**Homo sapiens EIF4E1B Eukaryotic translation initiation factor 4E type 1B**

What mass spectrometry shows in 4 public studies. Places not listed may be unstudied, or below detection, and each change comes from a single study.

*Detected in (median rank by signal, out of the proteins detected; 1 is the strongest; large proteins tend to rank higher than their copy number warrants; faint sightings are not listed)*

  germinal vesicle oocytes — #790 of 6000 (1 study)
  2-cell embryo — #900 of 6100 (1 study)
  oocytes — #540 of 1900 (1 study)

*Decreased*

  day 1 vs day 0 of neuronal differentiation, in H9 human embryonic stem cells differentiating into induced neurons by NGN2 induction: 2x (n=2)
  day 2 vs day 0 of neuronal differentiation, in H9 human embryonic stem cells differentiating into induced neurons by NGN2 induction: 4.9x (n=2)
  day 4 vs day 0 of neuronal differentiation, in H9 human embryonic stem cells differentiating into induced neurons by NGN2 induction: 16x (n=2)
  day 6 vs day 0 of neuronal differentiation, in H9 human embryonic stem cells differentiating into induced neurons by NGN2 induction: 37x (n=2); this study has 3 more such comparisons
  IFN-γ (24 h) vs no IFN-γ, both with PTP4A1 siRNA, in human NCI-H1944 lung adenocarcinoma cells: 2.1x (n=3)